**CCR4-NOT transcription complex subunit 10 (Cnot10) in Rattus norvegicus**

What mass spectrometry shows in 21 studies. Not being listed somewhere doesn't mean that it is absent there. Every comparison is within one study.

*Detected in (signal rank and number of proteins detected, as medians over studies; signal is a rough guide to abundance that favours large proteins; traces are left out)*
heart primordium — rank 2000 of 7200 (1 study)
ovary — rank 1300 of 2400 (1 study)
primitive heart tube — rank 2400 of 7100 (1 study)
INS-1 832/13 cells — rank 1800 of 3200 (1 study)
Sertoli cells — rank 2300 of 4400 (1 study)
neurointermediate lobe of pituitary — rank 3000 of 7400 (2 studies, 2900 to 3000)
lateral septum — rank 2200 of 3800 (1 study)
spermatids — rank 2300 of 4200 (1 study)
INS-1E cells — rank 3600 of 10000 (1 study)
thymus — rank 2200 of 3800 (1 study)
cultured neuronal cells — rank 3000 of 6300 (1 study)
spermatocytes — rank 2500 of 4300 (1 study)
RCS cells — rank 2200 of 3400 (1 study)
prostate — rank 2500 of 3900 (1 study)
submandibular gland — rank 2900 of 4700 (1 study)
kidney — rank 4100 of 7600 (2 studies, 3200 to 5000)
heart — rank 3800 of 6700 (1 study)
hippocampus — rank 4600 of 8500 (2 studies, 4500 to 4800)
NR8383 cells — rank 4000 of 6000 (1 study)
frontal cortex — rank 4700 of 6700 (1 study)

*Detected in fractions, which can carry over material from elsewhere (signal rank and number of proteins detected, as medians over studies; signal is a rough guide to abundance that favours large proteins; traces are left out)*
INS-1E cells, membranes — rank 2300 of 9300 (1 study)

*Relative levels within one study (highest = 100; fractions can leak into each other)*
fractions of INS-1E cells: membranes 100, nucleus 77, whole 56, cytoplasm 28

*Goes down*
hearts of young Sprague-Dawley rats, males and females pooled; doxorubicin vs saline: 1.6x (n=6)

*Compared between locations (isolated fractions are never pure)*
Rattus norvegicus INS-1E cells; cytoplasm vs total lysate: 2.8x lower (n=3)